DG 22:0_18:1

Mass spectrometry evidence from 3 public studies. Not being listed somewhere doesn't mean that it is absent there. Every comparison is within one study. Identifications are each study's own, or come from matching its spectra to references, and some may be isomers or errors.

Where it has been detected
• basal ganglia (Mus musculus) | 2 studies
• cerebellum (Mus musculus) | 2 studies
• cerebral cortex (Mus musculus) | 2 studies
• hippocampus (Mus musculus) | 2 studies
• hypothalamus (Mus musculus) | 2 studies
• medulla (Mus musculus) | 2 studies
• midbrain (Mus musculus) | 2 studies
• olfactory bulb (Mus musculus) | 2 studies
• pons (Mus musculus) | 2 studies
• thalamus (Mus musculus) | 2 studies
• adrenal gland (Mus musculus) | 1 study
• brain (Mus musculus) | 1 study
• brown adipose tissue (Mus musculus) | 1 study
• kidney (Mus musculus) | 1 study
• small intestine (Mus musculus) | 1 study

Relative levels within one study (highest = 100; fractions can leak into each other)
• Mus musculus: medulla 100, pons 100, cerebellum 82, thalamus 73, down to olfactory bulb 13

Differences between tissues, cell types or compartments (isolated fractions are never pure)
• brain regions of 92-week-old wild-type C57BL/6N mice; cerebellum vs cerebral cortex: 2.2× higher (n=16)